**NOX1 – NADPH oxidase 1, Homo sapiens [Q9Y5S8]**

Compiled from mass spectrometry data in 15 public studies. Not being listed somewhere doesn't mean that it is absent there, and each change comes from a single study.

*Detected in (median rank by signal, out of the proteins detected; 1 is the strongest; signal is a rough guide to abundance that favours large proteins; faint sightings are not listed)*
- blood neutrophils  rank 330 of 3100 (3 studies, 230 to 1300)
- SW1463 cells  rank 2700 of 8600 (1 study)
- colorectal adenoma  rank 2600 of 6300 (2 studies, 2100 to 3100)
- colorectal tumor  rank 3400 of 8000 (2 studies, 3100 to 3700)
- Huh7 cells  rank 5000 of 11000 (1 study)
- colon goblet cells  rank 4000 of 6800 (1 study)
- exocrine pancreas parenchyma  rank 3700 of 5900 (1 study)
- colorectal cancer organoids  rank 4100 of 6400 (1 study)
- liver metastasis  rank 4300 of 7000 (1 study)
- LS180 cells  rank 5500 of 11000 (1 study)
- colon organoids  rank 4700 of 7500 (1 study)
- HT-29 cells  rank 5600 of 9400 (2 studies, 5300 to 5900)

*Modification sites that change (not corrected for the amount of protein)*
- S549 phosphorylation (Q9Y5S8): MRTX1257 (72 h) vs DMSO — human SW837 colorectal cancer cells — 2.7x higher (n=4)